== Chaetomium thermophilum CTHT_0063490 – N-acetyltransferase domain-containing protein ==

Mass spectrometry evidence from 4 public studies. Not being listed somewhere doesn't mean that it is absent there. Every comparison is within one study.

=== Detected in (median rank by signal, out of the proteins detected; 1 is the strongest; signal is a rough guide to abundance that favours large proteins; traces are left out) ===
- cultured cells: no. 870 of 5000 (1 study)
- mycelium: no. 1800 of 3700 (1 study)

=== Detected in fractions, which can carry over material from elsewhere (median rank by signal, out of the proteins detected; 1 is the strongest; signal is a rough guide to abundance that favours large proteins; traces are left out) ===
- cultured cells, high-molecular-weight SEC fractions: no. 600 of 3000 (1 study)

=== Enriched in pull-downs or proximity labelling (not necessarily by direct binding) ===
- Naa15 pull-down vs untagged wild-type control — IgG-Sepharose TAP pull-outs from mycelium of Chaetomium thermophilum — 34-fold (n=3)